**Bos taurus RMDN3 – Regulator of microtubule dynamics protein 3**

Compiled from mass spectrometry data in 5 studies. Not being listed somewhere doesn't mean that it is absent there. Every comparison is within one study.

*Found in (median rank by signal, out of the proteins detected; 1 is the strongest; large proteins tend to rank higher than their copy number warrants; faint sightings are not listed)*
- embryo | rank 160 of 1700 (1 study)
- 8-12 cell embryo | rank 160 of 1600 (1 study)
- 4-6 cell embryo | rank 200 of 1600 (1 study)
- blastocyst | rank 480 of 2000 (1 study)
- kidney | rank 1600 of 5200 (1 study)
- testis | rank 2100 of 4400 (1 study)
- arcuate nucleus | rank 2200 of 4300 (1 study)

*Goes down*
- blastocyst vs 8-12 cell stage [pools of 4 in vivo-developed embryos from Holstein donor cows]: 2.5× (n=4)